== GLRA2 – Glycine receptor subunit alpha-2 in Homo sapiens ==

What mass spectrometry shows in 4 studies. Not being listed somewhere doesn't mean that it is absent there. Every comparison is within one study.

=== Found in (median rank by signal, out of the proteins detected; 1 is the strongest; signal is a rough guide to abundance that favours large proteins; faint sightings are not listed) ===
- Huh7 cells (Homo sapiens with Dengue virus) | #670 of 1800 (1 study)
- Huh7 cells (Homo sapiens with Poliovirus) | #710 of 1800 (1 study)
- Huh7 cells (Homo sapiens with Zika virus) | #780 of 1800 (1 study)
- cortical organoids | #3800 of 6100 (1 study)

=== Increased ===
- cortical organoids (IDMA medium) vs undifferentiated iPSCs, in 10-week cortical organoids differentiated from human induced pluripotent stem cells vs human induced pluripotent stem cells (UCLiOO017-A-1 line): quantified only in IDMA organoid (n=3)
- day 14 of neuronal differentiation vs undifferentiated iPSCs, in human KOLF2.1J iPSCs differentiated into neurons in culture: quantified only in day 14 (n=5)
- day 21 of neuronal differentiation vs undifferentiated iPSCs, in human KOLF2.1J iPSCs differentiated into neurons in culture: quantified only in day 21 (n=5)
- day 28 of neuronal differentiation vs undifferentiated iPSCs, in human KOLF2.1J iPSCs differentiated into neurons in culture: quantified only in day 28 (n=5)

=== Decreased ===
- HSV-1 (MOI 1, 5 days) vs mock infection, in human iPSC-derived (KOLF2.1J) neurons differentiated for 21 days: 2.6x (n=3)